== Glycine max A0A0R0ERR0 (AAA+ ATPase domain-containing protein) ==

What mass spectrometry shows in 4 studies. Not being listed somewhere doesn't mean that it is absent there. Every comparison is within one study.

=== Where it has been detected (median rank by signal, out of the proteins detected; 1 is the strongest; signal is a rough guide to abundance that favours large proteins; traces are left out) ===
seed — no. 410 of 3500 (1 study)
alternative protein food — no. 500 of 4300 (1 study)
leaf — no. 980 of 4500 (2 studies, 780 to 1200)